== Cricetulus griseus Srsf6 Serine and arginine-rich splicing factor 6 ==

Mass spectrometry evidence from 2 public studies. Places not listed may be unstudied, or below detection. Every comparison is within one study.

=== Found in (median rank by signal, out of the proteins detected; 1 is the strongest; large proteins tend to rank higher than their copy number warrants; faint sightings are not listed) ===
• CHO cells — rank 490 of 1100 (1 study)
• V79 cells — rank 1100 of 2200 (1 study)

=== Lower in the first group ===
• CHO DP-12 cells in fed-batch suspension culture, day 8; concentrated feed (hyperosmolality) vs control medium addition, day 8: 2.4× (n=4)